**DOCK8, Dedicator of cytokinesis protein 8 in Homo sapiens**

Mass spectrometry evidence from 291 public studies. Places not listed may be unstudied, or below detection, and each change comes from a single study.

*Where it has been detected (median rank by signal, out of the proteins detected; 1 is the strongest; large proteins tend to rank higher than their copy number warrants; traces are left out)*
- CD3+ T cells: #100 of 3100 (1 study)
- NCI-H929 cells: #340 of 8500 (1 study)
- TEX cells: #310 of 6800 (1 study)
- OCI-Ly1 cells: #340 of 7900 (1 study)
- CD4+CCR6+ T cells: #300 of 5000 (1 study)
- THP-1 macrophages (Homo sapiens with Vaccinia virus): #360 of 7200 (1 study)
- pleura: #330 of 5500 (1 study)
- CD34+ bone marrow cells: #320 of 4100 (1 study)
- naive T cells: #380 of 5400 (1 study)
- peripheral blood mononuclear cells: #400 of 5900 (5 studies, 200 to 1700)
- memory T cells: #390 of 5500 (1 study)
- KBM-7 cells: #500 of 7500 (1 study)
- umbilical cord blood: #310 of 2200 (1 study)
- ML-2 cells: #510 of 5800 (1 study)
- lymphoblastoid cells: #410 of 3600 (2 studies, 260 to 570)
- RS4;11 cells: #560 of 5800 (1 study)
- MM6 cells: #570 of 5900 (1 study)
- Mono-Mac-6 cells: #590 of 6000 (1 study)
- OCI-AML5 cells: #590 of 5900 (1 study)
- neutrophils: #430 of 3100 (4 studies, 270 to 1100)
- CD34+ hematopoietic stem/progenitor cells: #670 of 7000 (1 study)
- UT-7 cells: #610 of 5900 (1 study)
- NB4 cells: #580 of 4900 (2 studies, 550 to 600)
- THP-1 cells (Homo sapiens with Semliki Forest virus): #580 of 4900 (1 study)
- OCI-AML2 cells: #610 of 5200 (2 studies, 600 to 610)
- SKM-1 cells: #680 of 6000 (1 study)
- THP-1 macrophages: #620 of 4800 (9 studies, middle half 400 to 910)
- AML blasts: #680 of 5800 (2 studies, 220 to 1100)
- ME-1 cells: #700 of 5800 (1 study)
- EOL-1 cells: #720 of 5900 (1 study)
- ALL-SIL cells: #560 of 3300 (1 study)
- SIG-M5 cells: #750 of 5800 (1 study)
- peripheral blood leukemia cells: #750 of 5600 (3 studies, 280 to 910)
- low-density neutrophils: #570 of 3200 (1 study)
- conventional CD4+ T cells: #550 of 3000 (1 study)
- activated CD4+ T cells: #600 of 3400 (1 study)
- induced regulatory T cells: #600 of 3500 (1 study)
- regulatory T cells: #590 of 3100 (1 study)
- PEER cells: #620 of 3400 (1 study)
- monocytes (Homo sapiens with Zika virus): #570 of 2800 (1 study)
- THP-1 cells (Homo sapiens with Mycobacterium marinum): #620 of 3100 (1 study)
- thymus: #630 of 3100 (1 study)
- SD-1 cells: #860 of 5700 (1 study)
- SET-2 cells: #880 of 5900 (1 study)
- peripheral blood AML blasts: #880 of 5500 (1 study)
- blood platelets: #680 of 3200 (3 studies, 250 to 1200)
- CD8+ CAR-T cells: #1000 of 6400 (1 study)
- blood neutrophils: #740 of 3500 (10 studies, middle half 380 to 1200)
- peripheral blood leukocytes: #810 of 4100 (1 study)
- OCI-AML3 cells: #830 of 4300 (3 studies, 730 to 1300)
- CD4+ T cells: #920 of 5200 (4 studies, 680 to 2100)
- PLB-985 cells: #990 of 5900 (1 study)
- macrophages: #780 of 3600 (2 studies, 520 to 1000)
- MOLT-16 cells: #750 of 3400 (1 study)
- LOUCY cells: #790 of 3600 (1 study)
- D283 Med cells: #1300 of 9600 (1 study)
- Burkitt lymphoma tumor: #920 of 4900 (1 study)
- HSB-2 cells: #760 of 3300 (1 study)
- U1 cells (Homo sapiens with Human immunodeficiency virus 1): #1100 of 6400 (1 study)
- THP-1 cells: #920 of 4400 (19 studies, middle half 610 to 1200)
- T-ALL cells: #1200 of 7500 (1 study)
- KG-1 cells: #1100 of 6000 (1 study)
- PL-21 cells: #1100 of 5700 (1 study)
- KG-1a cells: #1100 of 6000 (1 study)
- bronchoalveolar lavage fluid: #960 of 4600 (1 study)
- JeKo-1 cells: #1100 of 5500 (1 study)
- HL-60 cells: #1000 of 4800 (4 studies, 400 to 1500)
- KARPAS-45 cells: #860 of 3400 (1 study)
- HPB-ALL cells: #860 of 3200 (1 study)
- vertebra bone marrow: #1100 of 5400 (1 study)
- platelets: #910 of 3500 (5 studies, 780 to 1200)
- naive B cells: #890 of 3300 (2 studies, 620 to 1200)
- T2 cells: #1100 of 4700 (1 study)
- monocytes: #870 of 2900 (4 studies, 680 to 1100)
- chronic lymphocytic leukemia cells: #1000 of 3800 (3 studies, 790 to 1200)
- Kasumi-1 cells: #1100 of 4500 (3 studies, 750 to 1200)
- intermediate monocytes: #1100 of 4100 (1 study)
- pelvis bone marrow: #1200 of 5500 (1 study)
- melanoma: #1400 of 7300 (1 study)
- T cells: #1000 of 3900 (6 studies, 690 to 1400)
- iPSC-derived microglia: #1400 of 6500 (3 studies, 260 to 1400)
- SEM cells: #1500 of 8100 (1 study)
- acute myeloid leukemia cells: #1100 of 4300 (1 study)
- CCRF-CEM cells: #1000 of 3600 (1 study)
- B cells: #940 of 2900 (3 studies, 65 to 1300)
- CD4+ CAR-T cells: #1300 of 5100 (1 study)
- P12-ICHIKAWA cells: #1000 of 3300 (1 study)
- pelvis: #1300 of 5400 (1 study)
- vertebra: #1400 of 5700 (1 study)
- circulating osteoprogenitor cells: #980 of 2900 (1 study)
- U937 cells: #1400 of 5800 (5 studies, 600 to 1700)
- MOLT-4 cells: #1400 of 5600 (2 studies, 1100 to 1800)
- AML cells: #1500 of 5800 (4 studies, 220 to 3100)
- MOLM-13 cells: #1400 of 4800 (4 studies, 470 to 2600)
- CD8+ T cells: #1100 of 2600 (3 studies, 760 to 1600)
- skull bone marrow: #1400 of 4300 (1 study)
- bone marrow leukemic blasts: #990 of 2200 (1 study)
- mature monocyte-derived dendritic cells (Homo sapiens with human herpesvirus 2): #1300 of 3800 (1 study)
- MV4-11 cells: #1700 of 6300 (6 studies, 570 to 2900)
- leukemic stem/progenitor cells: #2000 of 7800 (1 study)
- monocyte-derived mature dendritic cells (Homo sapiens with Human alphaherpesvirus 2): #1400 of 3900 (1 study)
- high-grade glioma: #1500 of 4600 (1 study)
- mature monocyte-derived dendritic cells: #1400 of 3800 (1 study)
- monocyte-derived mature dendritic cells: #1400 of 3900 (1 study)
- MM.1S cells: #1800 of 5600 (8 studies, middle half 1400 to 2100)
- mature monocyte-derived dendritic cells (Homo sapiens with human herpesvirus 1): #1400 of 3800 (1 study)
- skull: #1600 of 4200 (2 studies, 1300 to 1800)
- 3D bone model: #1400 of 3300 (1 study)
- monocyte-derived macrophages: #1600 of 4300 (9 studies, middle half 950 to 1700)
- mobilized peripheral blood CD34+ cells: #2300 of 8300 (1 study)
- tonsil: #1800 of 5000 (1 study)
- microglia: #2100 of 7200 (1 study)
- breast tumor: #1700 of 4500 (4 studies, 870 to 2100)
- pancreatic tumor: #2300 of 8200 (2 studies, 1900 to 2700)
- ileum: #1500 of 3500 (1 study)
- monocyte-derived mature dendritic cells (Homo sapiens with Human alphaherpesvirus 1): #1700 of 3900 (1 study)
- gastric tumor tissue immune cells: #1100 of 1600 (1 study)
- skin-derived mast cells: #1800 of 4100 (1 study)
- kidney: #1900 of 4700 (2 studies, 1200 to 2600)
- K562 cells: #2300 of 6900 (18 studies, middle half 1500 to 3000)
- colorectal tumor: #2600 of 8000 (2 studies, 940 to 4200)
- Ramos cells: #1900 of 4300 (4 studies, 1300 to 2500)
- iPSC-derived macrophages: #1900 of 4500 (4 studies, 860 to 2400)
- lung: #2600 of 7300 (4 studies, 1800 to 3500)
- adipose tissue mast cells: #1700 of 3000 (1 study)
- mesenchymal stem cells: #2800 of 7500 (1 study)
- bone marrow mesenchymal progenitor cells: #1900 of 3500 (1 study)
- 22Rv1 cells: #2800 of 7300 (1 study)
- synovial membrane: #2700 of 7000 (1 study)
- skin mast cells: #1800 of 2900 (1 study)
- bone marrow plasma cells: #2100 of 3900 (1 study)
- breast: #2200 of 4200 (2 studies, 1600 to 2900)
- gingival crevicular fluid (Homo sapiens with microbial community): #1700 of 2500 (1 study)
- MUTZ-3 cells: #2200 of 4200 (1 study)
- lymphoma cell lines: #3300 of 9100 (1 study)
- blood: #2100 of 3400 (1 study)
- adrenal gland: #3000 of 6900 (2 studies, 2800 to 3200)
- colon: #2500 of 4600 (4 studies, 1100 to 4400)
- lung tumor: #3100 of 6600 (3 studies, 1300 to 4100)
- RC-K8 cells: #3400 of 7800 (1 study)
- craniopharyngioma: #2800 of 5300 (1 study)
- HMy2.C1R cells: #3500 of 7700 (1 study)
- NALM-6 cells: #3700 of 8100 (1 study)
- DLD-1 cells: #3800 of 8100 (2 studies, 2200 to 5400)
- cultured cancer cells: #3900 of 8300 (1 study)
- nasal mucosa: #2700 of 4000 (1 study)
- colon mucosa: #3100 of 4900 (1 study)
- liver metastasis: #3800 of 7000 (1 study)
- head and neck squamous cell carcinoma tumor: #4300 of 9200 (1 study)
- liver: #3200 of 5100 (5 studies, 2500 to 3700)
- H460 cells: #3700 of 6500 (1 study)
- kidney tubulointerstitium: #3800 of 6800 (1 study)
- induced hepatocytes: #3600 of 5900 (1 study)
- MDA-MB-468 cells: #4900 of 11000 (1 study)
- Caco-2 cells: #4100 of 7400 (1 study)
- HEK293T cells: #3700 of 6100 (4 studies, 2200 to 5700)
- MCF7 cells: #4300 of 8000 (3 studies, 4000 to 5000)
- tumor: #3800 of 6200 (1 study)
- colorectal cancer organoids: #3900 of 6200 (1 study)
- LP-1 cells: #4500 of 8100 (1 study)
- skin: #3600 of 5400 (1 study)
- Caco-2 cells (Homo sapiens with Severe acute respiratory syndrome coronavirus 2): #4300 of 7400 (1 study)
- RPMI-8226 cells: #4000 of 6200 (2 studies, 3100 to 4900)
- MEG-01 cells: #4500 of 7400 (1 study)
- placenta barrier model: #4600 of 7000 (1 study)
- HCT116 cells: #5800 of 11000 (1 study)
- Huh7 cells: #5600 of 9800 (3 studies, 4600 to 5700)
- metastatic pancreatic ductal adenocarcinoma tumor: #4700 of 7000 (1 study)
- ARPE-19 cells: #5100 of 8300 (1 study)
- ovarian tumor: #5400 of 8100 (2 studies, 4700 to 6000)
- A549 cells: #5400 of 8000 (2 studies, 4100 to 6600)
- renal proximal tubular epithelial cells (Homo sapiens with BK polyomavirus): #5300 of 7500 (1 study)
- LS1034 cells: #5400 of 7900 (1 study)
- OPM-2 cells: #5600 of 8100 (1 study)

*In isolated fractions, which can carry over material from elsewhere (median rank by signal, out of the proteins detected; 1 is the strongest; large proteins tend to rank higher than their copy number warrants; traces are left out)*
- primary NK cells, extracellular vesicles: #59 of 1700 (1 study)
- plasma cells, cell surface: #130 of 3500 (1 study)
- MOLM-14 cells, extracellular vesicles: #120 of 2800 (1 study)
- MOLM-13 cells, mitochondria: #210 of 2100 (1 study)
- KE-37 cells, centrosomes: #260 of 3000 (1 study)
- EBV B lymphoblastoid cells, cell surface: #330 of 2700 (1 study)
- KBM-7 cells, chromatin: #380 of 3200 (1 study)
- BEL-1 cells, cell surface: #330 of 2300 (1 study)
- IMR-90 cells, insoluble fraction: #610 of 7300 (1 study)
- MCF10A cells, extracellular vesicles: #340 of 2100 (1 study)
- CD4+ T cells, extracellular vesicles: #250 of 1000 (1 study)
- KOPN-8 cells, cell surface: #410 of 2100 (1 study)
- SUP-B15 cells, cell surface: #440 of 2300 (1 study)
- K562 cells, NP-40-soluble fraction: #720 of 5400 (1 study)
- BV-173 cells, cell surface: #550 of 2500 (1 study)
- TOM-1 cells, cell surface: #620 of 2300 (1 study)
- SEM cells, cell surface: #650 of 2400 (1 study)
- K562 cells, lysosomal insoluble fraction: #880 of 3600 (1 study)
- HEK293T cells, REEP5-positive ER membrane vesicles: #930 of 3700 (1 study)
- HEK293 cells, nucleoplasm: #970 of 3400 (1 study)
- metastatic melanoma tissue, extracellular vesicles: #1700 of 6000 (1 study)

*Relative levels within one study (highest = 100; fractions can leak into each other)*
- haematopoietic and lymphoid cancer cell lines 100, large intestine cancer cell lines 21, urinary tract cancer cells 17, biliary tract cancer cell lines 15, down to soft tissue cancer cell lines 8
- HCC70 cells 100, LCC2 cells 45, MCF7 cells 44, HCC1937 cells 40, down to SK-BR-3 cells 20
- HCC1599 cells 100, MDA-MB-468 cells 54, HCC1937 cells 45, HCC2157 cells 41, down to BT-549 cells 22
- Kupffer cells 100, hepatic stellate cells 2, hepatocytes 1, liver sinusoidal endothelial cells 1
- EBV B lymphoblastoid cells cell surface 100, BEL-1 cells cell surface 88, SUP-B15 cells cell surface 78, KOPN-8 cells cell surface 71, down to RS4;11 cells cell surface 6
- MOLM-13 cells 100, THP-1 cells 92, ML-2 cells 81, MM1 cells 81, down to HEL92.1.7 cells 1
- TALL-104 cells 100, COG-LL-355h cells 96, ALL-SIL cells 87, BE-13 cells 86, down to Jurkat cells 17
- K562 cells 100, MCF7 cells 20
- K562 cells 100, LNCaP cells 2, MCF7 cells 1, HepG2 cells 1, down to U2OS cells 1
- NOMO-1 cells 100, MOLM-16 cells 72, K562 cells 49
- fractions of HEK293T cells: REEP5-positive ER membrane vesicles 100, microsomes 18, whole 11

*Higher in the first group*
- doxycycline-induced EWSR1-FLI1 knockdown vs untreated — human A673 Ewing sarcoma cells with doxycycline-inducible EWSR1-FLI1 shRNA — 2× (n=3)
- differentiated cells vs stem cells — differentiated epithelial cells of human colon organoids grown in vitro vs stem cells of human colon organoids grown in vitro — 1.8× (n=3)
- doxycycline-induced EWSR1-FLI1 knockdown vs untreated — human EW-7 Ewing sarcoma cells with doxycycline-inducible EWSR1-FLI1 shRNA — 2.4× (n=3)
- gefitinib-resistant HCC827/GR vs parental HCC827 — human HCC827 lung adenocarcinoma cells — quantified only in GR resistant (n=3)
- cycloheximide (100 µg/ml, 24 h) vs DMSO — human HEK293 cells — 1.4× (n=3)
- induced hepatocytes vs iPSCs, both control — induced hepatocytes differentiated from human iPSCs in culture vs human induced pluripotent stem cells — quantified only in iHep control (n=5)
- day 1 vs day 0 of neuronal differentiation — H9 human embryonic stem cells differentiating into induced neurons by NGN2 induction — 2.4× (n=2)
- day 2 vs day 0 of neuronal differentiation — H9 human embryonic stem cells differentiating into induced neurons by NGN2 induction — 4.4× (n=2)
- day 4 vs day 0 of neuronal differentiation — H9 human embryonic stem cells differentiating into induced neurons by NGN2 induction — 5.3× (n=2)
- day 6 vs day 0 of neuronal differentiation — H9 human embryonic stem cells differentiating into induced neurons by NGN2 induction — 4.5× (n=2); this study has 3 more such comparisons
- basal-out suspension culture vs Matrigel culture, both in differentiation medium for 6 days — human jejunal enteroids derived from adult stem cells — 5× (n=4)
- M1 polarization (LPS + IFN-gamma) vs M2 polarization (IL-4 + IL-13) — in vitro polarized macrophages derived from blood monocytes of healthy donors — 1.7× (n=3)
- CAF-induced MDSC vs immature dendritic cells — monocyte-derived myeloid cells from healthy human blood donors — 1.8× (n=3)
- 500 nM brequinar (7 days) vs DMSO — human PaTu-8902 pancreatic cancer cells — 1.4× (n=3)
- 5 uM brequinar (7 days) vs DMSO — human PaTu-8902 pancreatic cancer cells — 1.5× (n=3)
- doxycycline-induced EWSR1-FLI1 knockdown vs untreated — human POE Ewing sarcoma cells with doxycycline-inducible EWSR1-FLI1 shRNA — 1.6× (n=3)
- doxycycline-induced EWSR1-FLI1 knockdown vs untreated — human RD-ES Ewing sarcoma cells with doxycycline-inducible EWSR1-FLI1 shRNA — 1.9× (n=3)
- periprosthetic joint infection vs non-infectious arthroplasty failure — sonicate fluid from arthroplasty components removed at revision surgery from people — 3.7× (n=24)
- TNF plus cycloheximide (4 h) vs before treatment — culture supernatant of human THP-1 cells — 4× (n=4)
- type B3 thymoma vs type A thymoma — human thymus tissue — quantified only in thymoma B3 (n=5)
- reconditioning with whole blood vs decellularized — tissue-engineered human veins — 1.5× (n=15)

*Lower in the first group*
- gemcitabine (20 nM, 24 h) vs untreated — human A375 melanoma cells — 2.1× (n=3)
- EBV infection (2 days) vs uninfected — primary B cells isolated from human peripheral blood and cultured — 1.6× (n=3)
- EBV infection (4 days) vs uninfected — primary B cells isolated from human peripheral blood and cultured — 1.9× (n=3)
- EBV infection (7 days) vs uninfected — primary B cells isolated from human peripheral blood and cultured — 1.9× (n=3)
- EBV infection (14 days) vs uninfected — primary B cells isolated from human peripheral blood and cultured — 2× (n=3)
- EBV infection (28 days) vs uninfected — primary B cells isolated from human peripheral blood and cultured — 2.1× (n=3)
- doxycycline-induced EWSR1-ERG knockdown vs untreated — human CHLA-25 Ewing sarcoma cells with doxycycline-inducible EWSR1-ERG shRNA — 1.6× (n=3)
- 48 h after BCR stimulation vs before stimulation — primary chronic lymphocytic leukemia B cells from peripheral blood of patients, cultured ex vivo — 1.9× (n=6)
- venetoclax-azacitidine resistant subline vs parental — human HL-60 acute myeloid leukemia cells — 3.2× (n=4)
- ATP6V1E1 knockdown vs non-targeting control — lysosomes isolated by Lyso-IP from human K562 CRISPRi cells (total lysosomal extract) — 1.4× (n=3)
- M2a vs M1 polarization, both in 2D culture — human macrophages cultured on type I collagen — 2.3× (n=2)
- primary ciliary dyskinesia vs cystic fibrosis before therapy — sputum of adults and adolescents — 1.6× (n=29)
- chronic vs acute stimulation at day 8 — in vitro stimulated primary human T cells — 1.7× (n=3)

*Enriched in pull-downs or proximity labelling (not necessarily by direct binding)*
- AMANZI G RNA pull-down vs sense control RNA pull-down — RNA pull-downs from nuclear extract of human cultured cells — quantified only in AMANZI G (n=3)
- PIH1D1 BioID vs EGFP BioID, with FBS — streptavidin pull-downs of BioID-labelled proteins from human Flp-In T-REx 293 cells — quantified only in PIH1D1 FBS (n=3)
- PIH1D1 BioID vs EGFP BioID, starvation — streptavidin pull-downs of BioID-labelled proteins from human Flp-In T-REx 293 cells — quantified only in PIH1D1 starved (n=3)
- AS25 monobody pull-down vs HA4 Y87A control monobody pull-down — streptavidin pull-downs with biotinylated monobodies from human K562 cell lysate — 9.5× (n=3)
- HA-AURORA A pull-down vs empty vector control — anti-HA immunoprecipitates from thymidine-synchronized S-phase human MV4-11 cells — quantified only in AURKA bait (n=2)
- anti-PCGF6 pull-down vs rabbit IgG, DMSO-treated cells — RIME pull-downs from human OCI-Ly7 lymphoma cells — 3.1× (n=4)
- surface biotinylation pull-down vs non-biotinylated control — KMT2A-rearranged B-cell precursor acute lymphoblastic leukemia patient-derived xenograft cells isolated from spleens of NSG mice — 2.4× (n=11)

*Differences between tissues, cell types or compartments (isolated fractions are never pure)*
- immune-enriched vs tumor-enriched cellular neighborhood — archival FFPE triple-negative breast cancer tissue, laser-microdissected cellular neighborhoods — 1.9× higher (n=4)
- nucleus vs cytosol, resting cells — Homo sapiens CD4+ T cells — 2.6× higher (n=3)
- microsomes vs cell lysate — human HEK293T cells expressing cleavable epitope-tagged REEP5 — 1.5× higher (n=3)
- RS4;11 B-ALL cells vs EBV B lymphoblastoid cells — Homo sapiens cell surface — 16× lower (n=3)

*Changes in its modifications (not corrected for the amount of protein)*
- S1278 phosphorylation (Q8NF50): 30 min anti-IgM stimulation vs unstimulated, both with DMSO solvent — human BL-2 Burkitt lymphoma cells — 1.3× higher (n=2)
- S2082 phosphorylation (Q8NF50): prostaglandin E2 vs untreated — human primary CD8+ T cells — 2.4× lower (n=5)
- S2096 phosphorylation (Q8NF50): SCF (8 min) vs untreated — human skin-derived mast cells cultured from skin — 2.4× higher (n=3)
- S2096 phosphorylation (Q8NF50): SCF (30 min) vs untreated — human skin-derived mast cells cultured from skin — 2.4× higher (n=3)
- S2096 phosphorylation (Q8NF50): SCF (8 min) vs untreated — human skin-derived mast cells cultured from foreskin tissue — 2.4× higher (n=3)
- S2096 phosphorylation (Q8NF50): SCF (30 min) vs untreated — human skin-derived mast cells cultured from foreskin tissue — 2.4× higher (n=3)
- S2096 phosphorylation (Q8NF50): lipid-tethered Siglec-9 glycopolypeptide vs vehicle, both with LPS for 5 min — CMAS knockout THP-1 macrophages stimulated with LPS — 1.8× higher (n=3)
- S2099 phosphorylation (Q8NF50): 30 min anti-IgM stimulation vs unstimulated, both with DMSO solvent — human BL-2 Burkitt lymphoma cells — 1.5× higher (n=2)
- S446 phosphorylation (Q8NF50): SCF (8 min) vs untreated — human skin-derived mast cells cultured from skin — 5.4× higher (n=3)
- S451 phosphorylation (Q8NF50): 30 min anti-IgM stimulation vs unstimulated, both with DMSO solvent — human BL-2 Burkitt lymphoma cells — 1.7× lower (n=2)
- S451 phosphorylation (Q8NF50): CRP-XL (10 µg/ml, 5 min) vs resting — washed blood platelets from healthy adult volunteers — 2.3× higher (n=5)
- S451 phosphorylation (Q8NF50): 10% serum (10 min) vs untreated — human DLD-1 cells — 1.7× lower (n=4)
- S451 phosphorylation (Q8NF50): SCF (8 min) vs untreated — human skin-derived mast cells cultured from skin — 5× higher (n=3)
- S451 phosphorylation (Q8NF50): additional 10% serum (10 min) vs untreated — human SU-DHL-4 cells — 1.6× lower (n=4)
- S496 phosphorylation (Q8NF50): 30 min anti-IgM stimulation vs unstimulated, both with DMSO solvent — human BL-2 Burkitt lymphoma cells — 2.7× higher (n=2)
- S904 phosphorylation (Q8NF50): 30 min anti-IgM stimulation vs unstimulated, both with DMSO solvent — human BL-2 Burkitt lymphoma cells — 1.4× lower (n=2)
- S904 phosphorylation (Q8NF50): CRP-XL (10 µg/ml, 5 min) vs resting — washed blood platelets from healthy adult volunteers — 1.5× lower (n=5)
- S904 phosphorylation (Q8NF50): prostaglandin E2 vs untreated — human primary CD8+ T cells — 2.1× lower (n=5)
- S904 phosphorylation (Q8NF50): cisplatin for 24 h vs untreated, V5-CT45 cells — human OVCAR5 ovarian cancer cells — quantified only in CT45 untreated (n=4)
- S948 phosphorylation (Q8NF50): 30 min anti-IgM stimulation vs unstimulated, both with DMSO solvent — human BL-2 Burkitt lymphoma cells — 1.6× lower (n=2)
- S948 phosphorylation (Q8NF50): 10% serum (10 min) vs untreated — human DLD-1 cells — 4.5× lower (n=4)
- T886 phosphorylation (Q8NF50): 30 min anti-IgM stimulation vs unstimulated, both with DMSO solvent — human BL-2 Burkitt lymphoma cells — 3.3× higher (n=2)